## Hexadecanal

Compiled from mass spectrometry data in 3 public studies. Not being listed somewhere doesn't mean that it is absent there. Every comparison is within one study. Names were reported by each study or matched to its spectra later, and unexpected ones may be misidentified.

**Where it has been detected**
* cultured cells (Toxoplasma gondii) | 1 study
* cultured cells (Trypanosoma brucei brucei) | 1 study

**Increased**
* growth in water (nutrient-deficient) vs growth in MS medium with 1% sucrose [headspace volatiles of Arabidopsis thaliana Col-0 seedlings grown in sealed vials]: 1.7× (n=18)